== Rattus norvegicus Ctif (Cap binding complex dependent translation initiation factor) ==

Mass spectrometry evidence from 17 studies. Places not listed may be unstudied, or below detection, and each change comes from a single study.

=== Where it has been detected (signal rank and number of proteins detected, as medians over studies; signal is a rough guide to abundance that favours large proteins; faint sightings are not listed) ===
- liver: rank 3100 of 5900 (2 studies, 2300 to 3900)
- cardiomyocytes: rank 2700 of 4000 (1 study)
- INS-1E cells: rank 4400 of 10000 (1 study)
- hippocampus: rank 4200 of 8000 (3 studies, 3300 to 5000)
- heart: rank 4000 of 6700 (1 study)
- frontal cortex: rank 4000 of 6700 (1 study)
- primitive heart tube: rank 4200 of 7100 (1 study)
- spinal cord: rank 4100 of 6900 (2 studies, 3900 to 4400)
- neurointermediate lobe of pituitary: rank 4300 of 7400 (2 studies, 3800 to 4800)
- heart primordium: rank 4300 of 7200 (1 study)
- bone marrow mesenchymal stromal cells: rank 4400 of 7300 (1 study)

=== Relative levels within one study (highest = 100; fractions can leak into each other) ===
- fractions of INS-1E cells: cytoplasm 100, nucleus 38, whole 34, membranes 9

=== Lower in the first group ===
- angiotumoroid (tumor cells plus microvascular fragments) vs tumor cell spheroid — angiotumoroids of primary rat breast tumor cells co-cultured with adipose-derived microvascular fragments in low-attachment culture vs spheroids of primary rat breast tumor cells grown in low-attachment culture — 1.8× (n=4)
- 3 days of differentiation vs undifferentiated myoblasts — membrane-enriched fraction of rat L6 myoblast cell line differentiated into myotubes — 1.4× (n=3)
- 7-day myotubes vs undifferentiated myoblasts — membrane-enriched fraction of rat L6 myoblast cell line differentiated into myotubes — 1.6× (n=3)

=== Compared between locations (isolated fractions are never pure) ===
- cytoplasm vs total lysate — Rattus norvegicus INS-1E cells — 2.1× higher (n=3)
- membrane fraction vs total lysate — Rattus norvegicus INS-1E cells — 4× lower (n=3)